**COL6A2, Collagen type VI alpha 2 chain in Chlorocebus sabaeus**

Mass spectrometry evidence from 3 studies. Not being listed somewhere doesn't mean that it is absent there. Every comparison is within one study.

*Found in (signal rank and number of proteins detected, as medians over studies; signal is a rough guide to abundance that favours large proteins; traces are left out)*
Vero E6 cells	#960 of 5100 (2 studies, 850 to 1100)
Vero E6 cells (Chlorocebus sabaeus with Severe acute respiratory syndrome coronavirus 2)	#1900 of 5200 (2 studies, 920 to 2800)
COS-7 cells	#5400 of 7900 (1 study)

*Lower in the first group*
SARS-CoV-2 infection (24 h) vs mock, in Vero E6 African green monkey kidney cells: 2.1x (n=3)